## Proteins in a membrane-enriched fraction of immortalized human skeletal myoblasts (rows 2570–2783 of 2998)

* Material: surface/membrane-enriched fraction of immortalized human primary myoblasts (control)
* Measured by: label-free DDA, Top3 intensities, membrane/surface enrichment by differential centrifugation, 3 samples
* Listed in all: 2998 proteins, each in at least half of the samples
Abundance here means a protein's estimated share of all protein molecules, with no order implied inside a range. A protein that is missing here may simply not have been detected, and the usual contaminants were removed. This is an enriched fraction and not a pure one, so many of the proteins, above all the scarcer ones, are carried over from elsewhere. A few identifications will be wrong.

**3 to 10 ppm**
* ACOT7 – Cytosolic acyl coenzyme A thioester hydrolase	usual location: cytoplasm and cytosol
* ADAM12 – Disintegrin and metalloproteinase domain-containing protein 12	usual location: cell membrane and secreted
* APOBEC3C – DNA dC->dU-editing enzyme APOBEC-3C	usual location: nucleus and cytoplasm
* ARHGEF28 – Rho guanine nucleotide exchange factor 28	usual location: cytoplasm and cell membrane
* BNIP3 – BCL2/adenovirus E1B 19 kDa protein-interacting protein 3	usual location: mitochondrion
* C1orf43 – Protein C1orf43	usual location: membrane and Golgi
* CDC5L – Cell division cycle 5-like protein	usual location: nucleus and cytoplasm
* CEP131 – Centrosomal protein of 131 kDa	usual location: cytoplasm and cytoskeleton
* CHMP3 – Charged multivesicular body protein 3	usual location: cytoplasm and cytosol
* CLASP2 – CLIP-associating protein 2	usual location: cytoplasm and cytoskeleton
* CTDSP2 – Carboxy-terminal domain RNA polymerase II polypeptide A small phosphatase 2	usual location: nucleus
* CYBC1 – Cytochrome b-245 chaperone 1	usual location: endoplasmic reticulum
* DDX50 – ATP-dependent RNA helicase DDX50	usual location: nucleus and nucleolus
* DENND10/DENND10P1 – DENN domain-containing protein 10	usual location: late endosome
* DNAJB5 – DnaJ homolog subfamily B member 5
* DYNC1LI1 – Cytoplasmic dynein 1 light intermediate chain 1	usual location: cytoplasm and chromosome
* EIF6 – Eukaryotic translation initiation factor 6	usual location: cytoplasm and nucleus
* EXOSC4 – Exosome complex component RRP41	usual location: cytoplasm and nucleus
* FAM168B – Myelin-associated neurite-outgrowth inhibitor	usual location: cytoplasm and perinuclear region
* FOLR1 – Folate receptor alpha	usual location: cell membrane and apical cell membrane
* FUNDC2 – FUN14 domain-containing protein 2	usual location: mitochondrion and nucleus
* GBA1 – Lysosomal acid glucosylceramidase	usual location: lysosome
* GGA2 – ADP-ribosylation factor-binding protein GGA2	usual location: Golgi and endosome membrane
* GTF3C3 – General transcription factor 3C polypeptide 3	usual location: nucleus
* HLA-E – HLA class I histocompatibility antigen, alpha chain E	usual location: cell membrane and Golgi
* KCMF1 – E3 ubiquitin-protein ligase KCMF1	usual location: cytoplasm and late endosome
* LARP7 – La-related protein 7	usual location: nucleus and nucleoplasm
* LEPR – Leptin receptor	usual location: cell membrane and basolateral cell membrane
* LMOD3 – Leiomodin-3	usual location: cytoplasm and myofibril
* MAGOHB – Protein mago nashi homolog 2	usual location: nucleus
* MARK3 – MAP/microtubule affinity-regulating kinase 3	usual location: cell membrane and cell projection
* MEF2C – Myocyte-specific enhancer factor 2C	usual location: nucleus and cytoplasm
* MIB1 – E3 ubiquitin-protein ligase MIB1	usual location: cytoplasm and cytoskeleton
* MLH1 – DNA mismatch repair protein Mlh1	usual location: nucleus and chromosome
* MRPL20 – Large ribosomal subunit protein bL20m	usual location: mitochondrion
* MRPL41 – Large ribosomal subunit protein mL41	usual location: mitochondrion
* MRPS2 – Small ribosomal subunit protein uS2m	usual location: mitochondrion
* MYL9 – Myosin regulatory light polypeptide 9	usual location: cytoplasm and cytoskeleton
* NDUFA2 – NADH dehydrogenase [ubiquinone] 1 alpha subcomplex subunit 2	usual location: mitochondrion
* NDUFS8 – NADH dehydrogenase [ubiquinone] iron-sulfur protein 8, mitochondrial	usual location: mitochondrion
* NEK9 – Serine/threonine-protein kinase Nek9	usual location: cytoplasm and nucleus
* NOB1 – RNA-binding protein NOB1	usual location: nucleus
* NOP2 – 28S rRNA (cytosine(4447)-C(5))-methyltransferase	usual location: nucleus and nucleolus
* NQO1 – NAD(P)H dehydrogenase [quinone] 1	usual location: cytoplasm and cytosol
* NRM – Nurim	usual location: nucleus
* OXA1L – Mitochondrial inner membrane protein OXA1L	usual location: mitochondrion
* PDZD8 – PDZ domain-containing protein 8	usual location: endoplasmic reticulum
* PGLS – 6-phosphogluconolactonase	usual location: cytoplasm
* POMT1 – Protein O-mannosyl-transferase 1	usual location: endoplasmic reticulum
* PPM1F – Protein phosphatase 1F
* PPP1R14B – Protein phosphatase 1 regulatory subunit 14B	usual location: cytoplasm
* PPP1R3D – Protein phosphatase 1 regulatory subunit 3D
* PRDX5 – Peroxiredoxin-5, mitochondrial	usual location: mitochondrion and cytoplasm
* PSME2 – Proteasome activator complex subunit 2
* PTGER4 – Prostaglandin E2 receptor EP4 subtype	usual location: cell membrane
* PTK2 – Focal adhesion kinase 1	usual location: cell junction and focal adhesion
* PTPN12 – Tyrosine-protein phosphatase non-receptor type 12	usual location: cytoplasm and cell junction
* ROR1 – Inactive tyrosine-protein kinase transmembrane receptor ROR1	usual location: membrane and cell projection
* RPP25L – Ribonuclease P protein subunit p25-like protein	usual location: nucleus
* RSL24D1 – Probable ribosome biogenesis protein RLP24	usual location: nucleus and nucleolus
* RWDD4 – RWD domain-containing protein 4
* SAP18 – Histone deacetylase complex subunit SAP18	usual location: nucleus and cytoplasm
* SBF1 – Myotubularin-related protein 5	usual location: cytoplasm and perinuclear region
* SEC16A – Protein transport protein Sec16A	usual location: endoplasmic reticulum and Golgi
* SHOC2 – Leucine-rich repeat protein SHOC-2	usual location: cytoplasm and nucleus
* SKIC3 – Superkiller complex protein 3	usual location: cytoplasm and nucleus
* SLC49A4 – Solute carrier family 49 member 4	usual location: lysosome
* SLIRP – SRA stem-loop-interacting RNA-binding protein, mitochondrial	usual location: mitochondrion and nucleus
* SMAP – Small acidic protein
* SMN1 – Survival motor neuron protein	usual location: nucleus and gem
* SNRPC – U1 small nuclear ribonucleoprotein C	usual location: nucleus
* SUGP2 – SURP and G-patch domain-containing protein 2	usual location: nucleus
* SUN1 – SUN domain-containing protein 1	usual location: nucleus
* TBC1D24 – TBC1 domain family member 24	usual location: cell membrane and cytoplasm
* TJP1 – Tight junction protein 1	usual location: cell membrane and cell junction
* TMEM161A – Transmembrane protein 161A	usual location: membrane
* TMEM41A – Transmembrane protein 41A	usual location: membrane
* TMSB10 – Thymosin beta-10	usual location: cytoplasm and cytoskeleton
* TRIP13 – Pachytene checkpoint protein 2 homolog
* U2AF1 – Splicing factor U2AF 35 kDa subunit	usual location: nucleus
* UBE2E2 – Ubiquitin-conjugating enzyme E2 E2
* VPS26B – Vacuolar protein sorting-associated protein 26B	usual location: cytoplasm and membrane
* VPS52 – Vacuolar protein sorting-associated protein 52 homolog	usual location: Golgi and endosome membrane
* VSTM4 – V-set and transmembrane domain-containing protein 4	usual location: secreted and cell membrane
* XAB2 – Pre-mRNA-splicing factor SYF1	usual location: nucleus
* YTHDF2 – YTH domain-containing family protein 2	usual location: cytoplasm and cytosol
* ZC3H14 – Zinc finger CCCH domain-containing protein 14	usual location: nucleus and cytoplasm
* ZDHHC18 – Palmitoyltransferase ZDHHC18	usual location: Golgi

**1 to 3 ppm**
* AARS1 – Alanine--tRNA ligase, cytoplasmic	usual location: cytoplasm and nucleus
* AGPAT2 – 1-acyl-sn-glycerol-3-phosphate acyltransferase beta	usual location: endoplasmic reticulum
* ANAPC10 – Anaphase-promoting complex subunit 10
* ANK2 – Ankyrin-2	usual location: cytoplasm and cytoskeleton
* APOBR – Apolipoprotein B receptor	usual location: cell membrane
* ARG1 – Arginase-1	usual location: cytoplasm and cytoplasmic granule
* ARHGEF17 – Rho guanine nucleotide exchange factor 17
* ATXN2 – Ataxin-2	usual location: cytoplasm
* BLMH – Bleomycin hydrolase	usual location: cytoplasm and cytoplasmic granule
* BOP1 – Ribosome biogenesis protein BOP1	usual location: nucleus and nucleolus
* BYSL – Bystin	usual location: cytoplasm and nucleus
* C6orf47 – Uncharacterized protein C6orf47
* C8orf33 – UPF0488 protein C8orf33
* CAT – Catalase	usual location: peroxisome
* CC2D1B – Coiled-coil and C2 domain-containing protein 1B	usual location: nucleus
* CCDC77 – Coiled-coil domain-containing protein 77
* CDC42EP3 – Cdc42 effector protein 3	usual location: endomembrane system and cytoplasm
* CDK5 – Cyclin-dependent kinase 5	usual location: cytoplasm and nucleus
* CFAP206 – Cilia- and flagella-associated protein 206	usual location: cytoplasm and cytoskeleton
* CKB – Creatine kinase B-type	usual location: cytoplasm and cytosol
* COMMD4 – COMM domain-containing protein 4	usual location: cytoplasm and nucleus
* COMMD7 – COMM domain-containing protein 7	usual location: cytoplasmic vesicle
* COX6B1 – Cytochrome c oxidase subunit 6B1	usual location: mitochondrion
* CUTA – Protein CutA
* DCLK1 – Serine/threonine-protein kinase DCLK1
* DDX24 – ATP-dependent RNA helicase DDX24	usual location: cytoplasm and nucleus
* DENR – Density-regulated protein	usual location: cytoplasm
* DIS3L2 – DIS3-like exonuclease 2	usual location: cytoplasm and p-body
* DLG1 – Disks large homolog 1	usual location: cell membrane and basolateral cell membrane
* DNAJC15 – DnaJ homolog subfamily C member 15	usual location: mitochondrion
* DNAJC19 – Mitochondrial import inner membrane translocase subunit TIM14	usual location: mitochondrion
* DNAJC7 – DnaJ homolog subfamily C member 7	usual location: cytoplasm and nucleus
* DRAM2 – DNA damage-regulated autophagy modulator protein 2	usual location: lysosome and photoreceptor inner segment
* DTD1 – D-aminoacyl-tRNA deacylase 1	usual location: nucleus and cytoplasm
* ECM1 – Extracellular matrix protein 1	usual location: secreted and extracellular space
* EDC3 – Enhancer of mRNA-decapping protein 3	usual location: cytoplasm and p-body
* EMC2 – ER membrane protein complex subunit 2	usual location: endoplasmic reticulum
* EMC9 – ER membrane protein complex subunit 9	usual location: endoplasmic reticulum
* ENY2 – Transcription and mRNA export factor ENY2	usual location: nucleus and nucleoplasm
* EVI2A – Protein EVI2A	usual location: membrane
* FAM234B – Protein FAM234B	usual location: membrane and Golgi
* FAM24B – Protein FAM24B	usual location: secreted
* FAM91A1 – Protein FAM91A1	usual location: Golgi and cytoplasmic vesicle
* FKBP3 – Peptidyl-prolyl cis-trans isomerase FKBP3	usual location: nucleus
* FLCN – Folliculin	usual location: lysosome and cytoplasm
* FLVCR1 – Choline/ethanolamine transporter FLVCR1	usual location: cell membrane and mitochondrion
* GATAD2B – Transcriptional repressor p66-beta	usual location: nucleus and chromosome
* GEMIN7 – Gem-associated protein 7	usual location: nucleus and nucleoplasm
* GGT7 – Glutathione hydrolase 7	usual location: membrane
* GREM1/GREM2 – Gremlin-1	usual location: secreted
* H3-3A – Histone H3.3	usual location: nucleus and chromosome
* HEATR6 – HEAT repeat-containing protein 6
* ICE2 – Little elongation complex subunit 2	usual location: nucleus
* IQSEC1 – IQ motif and SEC7 domain-containing protein 1	usual location: cytoplasm and nucleus
* JMJD6 – Bifunctional arginine demethylase and lysyl-hydroxylase JMJD6	usual location: nucleus and nucleoplasm
* KCNB1 – Potassium voltage-gated channel subfamily B member 1	usual location: cell membrane and perikaryon
* KRR1 – KRR1 small subunit processome component homolog	usual location: nucleus and nucleolus
* LAPTM4B – Lysosomal-associated transmembrane protein 4B	usual location: endomembrane system and late endosome membrane
* LEMD3 – Inner nuclear membrane protein Man1	usual location: nucleus
* LHFPL6 – LHFPL tetraspan subfamily member 6 protein	usual location: membrane
* MANF – Mesencephalic astrocyte-derived neurotrophic factor	usual location: secreted and endoplasmic reticulum
* MAP2K3 – Dual specificity mitogen-activated protein kinase kinase 3
* MAPK3 – Mitogen-activated protein kinase 3	usual location: cytoplasm and nucleus
* MBLAC2 – Acyl-coenzyme A thioesterase MBLAC2	usual location: endoplasmic reticulum and cell membrane
* MFSD8 – Major facilitator superfamily domain-containing protein 8	usual location: endosome membrane and lysosome
* MRPS21 – Small ribosomal subunit protein bS21m	usual location: mitochondrion
* MRPS34 – Small ribosomal subunit protein mS34	usual location: mitochondrion
* MVB12A – Multivesicular body subunit 12A	usual location: cytoplasm and nucleus
* MYD88 – Myeloid differentiation primary response protein MyD88	usual location: cytoplasm and nucleus
* MYH2 – Myosin-2	usual location: cytoplasm and myofibril
* NCAPD3 – Condensin-2 complex subunit D3	usual location: nucleus
* NDUFV2 – NADH dehydrogenase [ubiquinone] flavoprotein 2, mitochondrial	usual location: mitochondrion
* NEDD4 – E3 ubiquitin-protein ligase NEDD4	usual location: cytoplasm and nucleus
* NUBP2 – Cytosolic Fe-S cluster assembly factor NUBP2	usual location: nucleus and cytoplasm
* NUFIP2 – FMR1-interacting protein NUFIP2	usual location: nucleus and cytoplasm
* OAS3 – 2'-5'-oligoadenylate synthase 3	usual location: cytoplasm and nucleus
* OAT – Ornithine aminotransferase, mitochondrial	usual location: mitochondrion
* OSBPL11 – Oxysterol-binding protein-related protein 11	usual location: late endosome membrane and Golgi
* PAG1 – Phosphoprotein associated with glycosphingolipid-enriched microdomains 1	usual location: cell membrane
* PDLIM4 – PDZ and LIM domain protein 4	usual location: cytoplasm and cytoskeleton
* PEBP1 – Phosphatidylethanolamine-binding protein 1	usual location: cytoplasm
* PELO – Protein pelota homolog	usual location: cytoplasm
* PGD – 6-phosphogluconate dehydrogenase, decarboxylating	usual location: cytoplasm
* PLEKHA6 – Pleckstrin homology domain-containing family A member 6
* PLEKHF1 – Pleckstrin homology domain-containing family F member 1	usual location: nucleus and cytoplasm
* PLGRKT – Plasminogen receptor (KT)	usual location: cell membrane
* POLD1 – DNA polymerase delta catalytic subunit	usual location: nucleus
* POLR2J/POLR2J3/POLR2J2 – DNA-directed RNA polymerase II subunit RPB11-a	usual location: nucleus
* PPP2CA – Serine/threonine-protein phosphatase 2A catalytic subunit alpha isoform	usual location: cytoplasm and nucleus
* PRXL2C – Peroxiredoxin-like 2C
* PSMB7 – Proteasome subunit beta type-7	usual location: cytoplasm and nucleus
* PSMF1 – Proteasome inhibitor PI31 subunit	usual location: cytoplasm and endoplasmic reticulum
* PURB – Transcriptional regulator protein Pur-beta	usual location: nucleus
* PXMP2 – Peroxisomal membrane protein 2	usual location: peroxisome
* RASA4 – Ras GTPase-activating protein 4	usual location: cytoplasm and cytosol
* RELA – Transcription factor p65	usual location: nucleus and cytoplasm
* RHOQ – Rho-related GTP-binding protein RhoQ	usual location: cytoplasm and cell membrane
* RNGTT – mRNA-capping enzyme	usual location: nucleus
* ROCK2 – Rho-associated protein kinase 2	usual location: cytoplasm and cell membrane
* RRS1 – Ribosome biogenesis regulatory protein homolog	usual location: nucleus and nucleolus
* RTL8C/RTL8B – Retrotransposon Gag-like protein 8C
* RTN1 – Reticulon-1	usual location: endoplasmic reticulum and Golgi
* S100A13 – Protein S100-A13	usual location: cytoplasm and secreted
* SERPINE2 – Glia-derived nexin	usual location: secreted and extracellular space
* SF3B5 – Splicing factor 3B subunit 5	usual location: nucleus
* SHISA4 – Protein shisa-4	usual location: membrane
* SKP1 – S-phase kinase-associated protein 1
* SLC23A2 – Solute carrier family 23 member 2	usual location: cell membrane
* SLC39A10 – Zinc transporter ZIP10	usual location: cell membrane and apical cell membrane
* SNRNP70 – U1 small nuclear ribonucleoprotein 70 kDa	usual location: nucleus and nucleoplasm
* SOD1 – Superoxide dismutase [Cu-Zn]	usual location: cytoplasm and nucleus
* SUB1 – Activated RNA polymerase II transcriptional coactivator p15	usual location: nucleus
* SUMF2 – Inactive C-alpha-formylglycine-generating enzyme 2	usual location: endoplasmic reticulum
* THOC2 – THO complex subunit 2	usual location: nucleus and cytoplasm
* TIAL1 – Nucleolysin TIAR	usual location: nucleus and cytoplasm
* TIMM29 – Mitochondrial import inner membrane translocase subunit Tim29	usual location: mitochondrion
* TLK2 – Serine/threonine-protein kinase tousled-like 2	usual location: nucleus and nucleoplasm
* TMEM256 – Transmembrane protein 256	usual location: membrane
* TTC1 – Tetratricopeptide repeat protein 1
* TUBGCP3 – Gamma-tubulin complex component 3	usual location: cytoplasm and cytoskeleton
* TXNDC12 – Thioredoxin domain-containing protein 12	usual location: endoplasmic reticulum
* UBE2V1 – Ubiquitin-conjugating enzyme E2 variant 1	usual location: nucleus
* UFSP2 – Ufm1-specific protease 2	usual location: endoplasmic reticulum and cytoplasm
* WASHC3 – WASH complex subunit 3	usual location: early endosome
* WASL – Actin nucleation-promoting factor WASL	usual location: cytoplasm and cytoskeleton
* WDFY1 – WD repeat and FYVE domain-containing protein 1	usual location: early endosome